## Uncharacterized protein (GAS6) in Gallus gallus

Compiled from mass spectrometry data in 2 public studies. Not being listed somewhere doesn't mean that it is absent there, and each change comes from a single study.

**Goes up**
- day 15 vs day 1 of chondrogenic culture [chondrogenic micromass cultures from chicken embryonic limb bud chondroprogenitor cells]: 2.8× (n=3)

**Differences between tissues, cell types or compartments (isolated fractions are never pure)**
- migrasomes (collagen) vs cell body [Gallus gallus embryo cells]: 2.9× higher (n=3)
- migrasomes (trypsin) vs cell body [Gallus gallus embryo cells]: 2.7× higher (n=2)